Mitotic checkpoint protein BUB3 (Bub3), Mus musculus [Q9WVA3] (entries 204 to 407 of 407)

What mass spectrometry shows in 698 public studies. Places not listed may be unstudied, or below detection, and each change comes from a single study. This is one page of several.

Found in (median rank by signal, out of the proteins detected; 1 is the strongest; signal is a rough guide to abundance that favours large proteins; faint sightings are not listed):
- activated T cells  no. 960 of 2300 (1 study)
- macrophages  no. 1500 of 5500 (2 studies)
- Y1 cells  no. 1200 of 3400 (1 study)
- skin fibroblasts  no. 1500 of 5400 (1 study)
- oocytes and preimplantation embryos  no. 1000 of 2600 (1 study)
- forebrain  no. 1800 of 7600 (1 study)
- femur  no. 1200 of 3700 (2 studies, 810 to 1700)
- pancreatic islets  no. 1600 of 5900 (5 studies, 1000 to 1600)
- hepatocellular carcinoma tumor  no. 680 of 1100 (1 study)
- full-grown oocytes  no. 1200 of 3200 (2 studies, 1000 to 1300)
- liver-recruited macrophages  no. 1400 of 4600 (1 study)
- gonadal white adipocytes  no. 1800 of 7600 (1 study)
- pelvis  no. 1700 of 6100 (1 study)
- olfactory bulb  no. 1300 of 3600 (3 studies, 1200 to 2000)
- GT1-7 cells  no. 1300 of 3700 (1 study)
- colon  no. 1300 of 3300 (12 studies, middle half 1200 to 1400)
- RIL-175 cells  no. 960 of 1900 (1 study)
- gonadal adipose tissue  no. 1800 of 6400 (1 study)
- diaphragm  no. 1800 of 6100 (1 study)
- cortico-hippocampal neurons  no. 1400 of 3800 (1 study)
- back skin  no. 1400 of 3600 (1 study)
- thalamus  no. 2100 of 8800 (1 study)
- pancreas  no. 1900 of 7000 (3 studies, 1500 to 2600)
- bone marrow-derived dendritic cells  no. 1200 of 2900 (2 studies, 980 to 1500)
- hippocampal neurons  no. 2000 of 7300 (2 studies, 1700 to 2200)
- hippocampal CA pyramidal cell layer  no. 1400 of 3800 (1 study)
- lens  no. 1300 of 3100 (2 studies, 1100 to 1400)
- granulosa cells  no. 1300 of 3200 (1 study)
- 2-cell embryo  no. 1000 of 1800 (2 studies, 970 to 1000)
- colon epithelial cells  no. 1600 of 4700 (5 studies, 760 to 2000)
- pericytes  no. 1600 of 5000 (1 study)
- cardiac endothelial cells  no. 1100 of 2100 (1 study)
- MH22a cells  no. 1900 of 6300 (1 study)
- type II pneumocytes  no. 950 of 1600 (1 study)
- lymph node fibroblastic reticular cells  no. 1200 of 2800 (1 study)
- 1-cell embryo  no. 1100 of 2000 (2 studies, 1000 to 1100)
- Hoxb8-derived macrophages  no. 1600 of 4300 (1 study)
- cochlea  no. 860 of 1300 (1 study)
- adipose tissue  no. 2000 of 6500 (1 study)
- metaphase II oocytes  no. 990 of 1600 (1 study)
- kidney  no. 1800 of 5500 (20 studies, middle half 1600 to 1900)
- C2C12 myotubes  no. 1500 of 3700 (4 studies, 1300 to 2200)
- C2C12 myoblasts  no. 1000 of 1700 (1 study)
- kidney (Mus musculus with Mouse kidney parvovirus)  no. 1100 of 2100 (1 study)
- brain endothelial cells  no. 1600 of 4300 (5 studies, 860 to 2000)
- hepatocytes  no. 2000 of 6600 (3 studies, 1300 to 3400)
- monocytic MDSCs  no. 1100 of 1900 (1 study)
- sciatic nerve  no. 1900 of 5500 (6 studies, 1200 to 2300)
- pulmonary artery smooth muscle cells  no. 1200 of 2200 (1 study)
- mast cells  no. 2000 of 6600 (1 study)
- prostate  no. 1400 of 3100 (2 studies, 1300 to 1500)
- visceral adipose tissue  no. 2000 of 6300 (2 studies, 1500 to 2600)
- tendon  no. 1400 of 3000 (2 studies, 680 to 2100)
- cecal submucosal edema  no. 1200 of 2100 (1 study)
- subcutaneous adipose tissue  no. 2100 of 6200 (2 studies, 1500 to 2600)
- liver  no. 1900 of 5100 (79 studies, middle half 1500 to 2200)
- hypothalamus  no. 2100 of 6200 (6 studies, 1200 to 3500)
- skeletal muscle  no. 1800 of 4600 (5 studies, 1300 to 2800)
- hippocampus  no. 1900 of 4800 (30 studies, middle half 1700 to 2200)
- dentate gyrus  no. 1900 of 4700 (1 study)
- bone marrow-derived dendritic cells (Mus musculus with Murine coronavirus)  no. 1400 of 2600 (1 study)
- brain  no. 2000 of 5600 (35 studies, middle half 1500 to 2500)
- right atrium  no. 2000 of 5500 (2 studies, 1500 to 2600)
- lung fibroblasts  no. 2300 of 7100 (1 study)
- left atrium  no. 2000 of 5300 (2 studies, 1500 to 2500)
- heart left ventricle  no. 1900 of 4600 (4 studies, 1300 to 2600)
- kidney cortex  no. 1200 of 1800 (1 study)
- nucleus accumbens  no. 2000 of 5400 (1 study)
- subcutaneous white adipose tissue  no. 2200 of 6100 (3 studies, 1700 to 2800)
- cerebral microvessels  no. 1400 of 2300 (1 study)
- cerebral cortex  no. 2100 of 5000 (13 studies, middle half 1500 to 2300)
- colon epithelium (Mus musculus with Citrobacter rodentium)  no. 2300 of 6300 (1 study)
- cardiomyocytes  no. 2200 of 5800 (2 studies, 2000 to 2500)
- abscess interface (Mus musculus with Staphylococcus aureus)  no. 1400 of 2200 (1 study)
- striatum  no. 2200 of 5700 (7 studies, 860 to 3000)
- intestinal crypts  no. 1800 of 3800 (2 studies, 1300 to 2400)
- brown adipose tissue  no. 2300 of 6000 (5 studies, 1900 to 3200)
- forepaw  no. 1800 of 3500 (1 study)
- KP-1 cells  no. 1800 of 3600 (1 study)
- KPK cells  no. 1900 of 3700 (1 study)
- left ventricle  no. 2200 of 4900 (4 studies, 1800 to 2300)
- right ventricle  no. 2200 of 4900 (3 studies, 1900 to 2400)
- soleus muscle  no. 2200 of 4800 (3 studies, 2000 to 2500)
- aorta  no. 2100 of 4400 (3 studies, 100 to 2300)
- kidney tubules  no. 2500 of 6100 (2 studies, 2200 to 2800)
- heart  no. 2200 of 4700 (18 studies, middle half 1700 to 2400)
- cultured hippocampal neurons  no. 2200 of 4400 (1 study)
- prefrontal cortex  no. 2500 of 5600 (4 studies, 1500 to 3200)
- epididymal white adipose tissue  no. 2500 of 5500 (4 studies, 2200 to 3000)
- cortex  no. 2200 of 4200 (3 studies, 1700 to 2400)
- brainstem  no. 2400 of 5000 (2 studies, 1700 to 3000)
- saliva  no. 1800 of 2700 (1 study)
- 3T3-L1 adipocytes  no. 1900 of 3000 (1 study)
- muscle  no. 2100 of 3500 (2 studies, 1800 to 2300)
- spinal cord  no. 2000 of 3300 (3 studies, 1900 to 2700)
- corpus callosum  no. 2500 of 5100 (2 studies, 2400 to 2600)
- cerebrospinal fluid  no. 1900 of 2800 (1 study)
- ML-1 cells  no. 3000 of 7000 (1 study)
- synovial fluid cells  no. 2100 of 3100 (1 study)
- sperm  no. 2700 of 4700 (2 studies, 2100 to 3300)
- circle of Willis  no. 2800 of 4000 (1 study)
- gastrocnemius muscle  no. 2900 of 4300 (2 studies, 2300 to 3500)

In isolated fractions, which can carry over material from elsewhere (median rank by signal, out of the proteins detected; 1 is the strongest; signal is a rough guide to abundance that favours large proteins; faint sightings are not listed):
- liver, nucleus  no. 150 of 2800 (1 study)
- embryonic stem cells, nuclear extract  no. 190 of 3200 (2 studies, 160 to 210)
- liver, pericentric heterochromatin  no. 180 of 2100 (1 study)
- embryonic fibroblasts, chromatin gradient fraction 2  no. 190 of 1900 (1 study)
- pachytene/diplotene/diakinesis spermatocytes, chromatin  no. 210 of 2000 (1 study)
- stem cells, chromatin  no. 370 of 4300 (1 study)
- brain, pericentric heterochromatin  no. 310 of 2800 (1 study)
- brain, nucleus  no. 320 of 3100 (1 study)
- mesothelial cells, membranes  no. 450 of 6000 (1 study)
- bone marrow, membranes  no. 550 of 8500 (1 study)
- early differentiated embryonic stem cells, chromatin  no. 400 of 4200 (1 study)
- induced regulatory T cells, cell surface  no. 330 of 2400 (1 study)
- retina outer nuclear layer, outer nuclear layer  no. 420 of 3200 (1 study)
- bone marrow, cytoplasm  no. 650 of 7300 (1 study)
- J774 macrophages, light membranes  no. 430 of 3100 (1 study)
- embryonic stem cells, chromatin  no. 480 of 3500 (5 studies, 400 to 520)
- C2C12 cells, cytoplasm  no. 700 of 6900 (1 study)
- embryonic stem cells, nucleus  no. 640 of 5400 (2 studies, 390 to 900)
- embryonic fibroblasts, chromatin gradient fraction 4  no. 390 of 1900 (1 study)
- epiblast stem cells, chromatin  no. 570 of 4000 (1 study)
- small intestinal epithelial cells, membranes  no. 810 of 6400 (1 study)
- brain microvessels, microvascular fragments  no. 1000 of 9100 (1 study)
- embryonic stem cells, cytosol  no. 650 of 3300 (1 study)
- leptotene/zygotene spermatocytes, chromatin  no. 480 of 1700 (1 study)
- small intestinal epithelial cells, cytosol  no. 830 of 4900 (1 study)
- RAW264.7 cells, phagosomes  no. 630 of 2800 (1 study)
- mesothelial cells, cytosol  no. 800 of 4200 (1 study)
- pluripotent stem cells, chromatin  no. 920 of 5600 (1 study)
- MH-S cells, extracellular vesicles  no. 820 of 4300 (1 study)
- SCLC cells, extracellular vesicles  no. 600 of 2300 (1 study)
- forebrain excitatory neurons, nucleus  no. 580 of 2100 (1 study)
- cortical neuron soma, soma  no. 970 of 5800 (1 study)
- cortical cultures, culture medium (Mus musculus with Human alphaherpesvirus 1)  no. 660 of 2600 (1 study)
- bone marrow neutrophils, neutrophil extracellular traps  no. 890 of 4600 (1 study)
- pancreatic cancer cells, culture medium  no. 690 of 2800 (1 study)
- cortical cultures, culture medium  no. 680 of 2500 (1 study)
- frontal cortex, synaptosomes  no. 800 of 3000 (1 study)
- hepatic stellate cells, membranes  no. 930 of 3900 (1 study)
- retina photoreceptor segments, photoreceptor segments  no. 850 of 3000 (1 study)
- retina, membranes  no. 1000 of 4200 (1 study)
- cancer-associated fibroblasts, culture medium  no. 940 of 3400 (1 study)
- bone marrow neutrophils, neutrophil extracellular traps (Mus musculus with SFTS virus)  no. 1100 of 4200 (1 study)
- GT1-7 cells, light organelle pellet  no. 1000 of 3500 (1 study)
- hippocampus, cytosol  no. 1600 of 7800 (1 study)
- cerebral cortex, cytosol  no. 1800 of 8200 (1 study)
- heart left ventricle, soluble fraction  no. 1600 of 5500 (1 study)
- C2C12 cells, nucleus  no. 1700 of 5800 (1 study)
- liver, cytoplasm  no. 1900 of 6600 (1 study)
- hippocampus, synaptosomes  no. 2400 of 8100 (1 study)

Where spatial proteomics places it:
- nucleus, non-chromatin  E14TG2a cells
- nucleus  liver

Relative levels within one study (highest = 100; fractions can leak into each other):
- thymus 100, spleen 63, lung 10
- microglia 100, BV-2 cells 30, cultured microglia 25
- bone marrow 100, large intestine 90, spleen 86, stomach 64, down to kidney 46
- paw skin 100, dorsal root ganglion 56, sciatic nerve 39, dorsal spinal cord 32
- rod photoreceptors 100, cone photoreceptors 62, retina 28
- fractions of 4T1 cells: small extracellular vesicles 100, large extracellular vesicles 60, 2800 g pellet 37, blebbisomes 26, down to motile vesicles 8

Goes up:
- secreted proteins in concentrated culture supernatant of mouse 9091 pancreatic cancer cells | trametinib plus nintedanib (3 days) vs untreated | 6.9× (n=3)
- secreted proteins in concentrated culture supernatant of mouse 9091 pancreatic cancer cells | trametinib plus nintedanib (7 days) vs untreated | 7.9× (n=3)
- blastocysts from C57BL/6J female x PWK/PhJ male mice, cultured in vitro from 8-cell embryos vs full-grown oocytes of C57BL/6J female mice | blastocyst vs full-grown oocyte | 2.7× (n=2)
- decellularized extracellular matrix of colon from mice | DSS colitis day 80 vs healthy | 2.1× (n=5)
- medium conditioned for 24 h by gonadal white adipose tissue adipocytes from high-fat-diet-fed mice | medium from Atg7 knockout adipocytes vs medium from wild type adipocytes, both on high-fat diet | 1.6× (n=4)
- hearts of mice | AAV wild-type Rbm20 vs PBS, in wild-type mice | 1.4× (n=4)
- hippocampus of 10-week-old male mice | CMTR1 conditional knockout (Emx1-Cre) vs wild type | 1.3× (n=4)
- kidney of adult mice | unilateral ureteral obstruction vs sham operation | 3.4× (n=5)
- oocytes isolated from mouse ovaries | postnatal day 15 vs day 10 | 1.6× (n=6)
- right ventricle of mice | Pkp2 conditional knockout vs control | 1.6× (n=5)
- sciatic nerve of 4-week-old male mice | spared nerve injury vs sham surgery, 14 days after | 1.5× (n=6)
- sorted male germ cells from mouse testis | early pachytene vs zygotene spermatocytes | 1.7× (n=3)
- superior mesenteric artery of 14-week-old mice | smooth muscle-specific LRP1 knockout vs wild type | 1.5× (n=4)

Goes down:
- splenic CD23+ B cells from mice, purified and stimulated in vitro | TLR9 ligand added vs none, in wild-type B cells stimulated with anti-IgM and anti-CD40 | 1.4× (n=4)
- splenic CD23+ B cells from mice, purified and stimulated in vitro | TLR9 ligand added vs none, in Rock1 knockout B cells stimulated with anti-IgM and anti-CD40 | 1.4× (n=4)
- single pre-implantation mouse embryos | mTOR inhibitor (5 days) vs normal E4.5 | 1.9× (n=4)
- membrane fraction of bone marrow cells from INR leukemic mice co-cultured with bone marrow endothelial cells | Compound 27 Elovl1 inhibitor (7 days) vs vehicle | 2.8× (n=3)
- brain of C57BL/6J mice | 4 weeks vs 1 week of age | 1.6× (n=9)
- neutrophils differentiated from mouse Hoxb8 cells for 4 days vs mouse Hoxb8 cell-derived progenitors, before differentiation | day 4 neutrophils vs day 0 progenitors, control cells | 1.7× (n=3)
- kidney of C57BL/6J mice | 4 weeks vs 1 week of age | 1.8× (n=10)
- whole lenses of postnatal day 1 C57BL/6J mice vs whole lenses of embryonic day 15.5 C57BL/6J mice | postnatal day 1 vs embryonic day 15.5, wild type | 1.4× (n=3)
- oocytes isolated from mouse ovaries | postnatal day 5 vs day 2 | 1.9× (n=6)
- subcutaneous white adipose tissue of male C57BL/6J mice | cold (5 °C) vs thermoneutral (30 °C), 3 weeks | 1.6× (n=5)

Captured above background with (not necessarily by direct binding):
- alpha-TC1.6 mouse pancreatic alpha cells | SMNDC1 pull-down vs control pull-down | quantified only in SMNDC1 IP (n=2)
- beta-TC3 mouse pancreatic beta cells | SMNDC1 pull-down vs control pull-down | quantified only in SMNDC1 IP (n=2)
- affinity pull-downs from cultured mouse cells | TUBA4A pull-down vs GFP alone | 2.1× (n=8)
- anti-GR ChIP pull-downs from mouse embryonic fibroblasts | anti-GR pull-down vs IgG pull-down, in wild-type cells | 4.3× (n=3)
- nuclear extracts of mouse embryonic stem cells incubated with beads | Klf2 pull-down vs control pull-down | 3.6× (n=2, technical repeats)
- anti-FLAG pull-downs from crosslinked chromatin of mouse embryonic stem cells | Morc3-3xFLAG pull-down vs untagged control pull-down | quantified only in Morc3-FLAG (n=3)
- control-antibody and anti-ESRRB chromatin immunoprecipitates from crosslinked mouse E14 embryonic stem cells | anti-ESRRB IP vs control antibody IP, asynchronous cells | quantified only in Asyn ESRRB IP (n=3)
- anti-CHD1 pull-downs of crosslinked chromatin from mouse prostate adenocarcinoma epithelial cells vs anti-IgG pull-downs of crosslinked chromatin from mouse prostate adenocarcinoma epithelial cells | CHD1 antibody pull-down vs IgG control pull-down | quantified only in CHD1 RIME (n=2)

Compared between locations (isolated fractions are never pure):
- extracellular vesicles from mouse 4T1 breast cancer cells | MoVes vs small EVs | 11× lower (n=3)
- extracellular vesicles from mouse 4T1 breast cancer cells | MoVes vs large EVs | 8.7× lower (n=3)
- Mus musculus | brain capillary fraction vs whole brain lysate | 2.7× higher (n=4)
- Mus musculus | cerebellum vs frontal cortex | 1.7× higher (n=8)
- Mus musculus | GFP-positive interneurons vs GFP-negative cells, both from sham mice | 1.7× higher (n=6)
- Mus musculus | dentate gyrus granule cells vs CA pyramidal cells | 1.8× higher (n=2)
- Mus musculus | dorsal spinal cord vs dorsal root ganglia | 1.7× lower (n=6)
- fractions of E14 mouse embryonic stem cells | nuclear extract vs cytosolic fraction | 3.5× higher (n=2)
- mouse neural stem cells | nucleus vs whole cell input | 1.9× higher (n=4)
- mouse neural stem cells | nucleus vs cytosol | 1.9× higher (n=4)
- Mus musculus | outer nuclear layer vs photoreceptor segments, in control mice | 2.7× higher (n=6)
- Mus musculus T-cell blasts | TIS vs parental cell lysate | 4.4× lower (n=3)
- Mus musculus T-cell blasts | TIS vs parental cell lysate | 1.9× lower (n=3)
- Mus musculus T-cell blasts | exosomes vs parental cell lysate | 2.1× lower (n=3)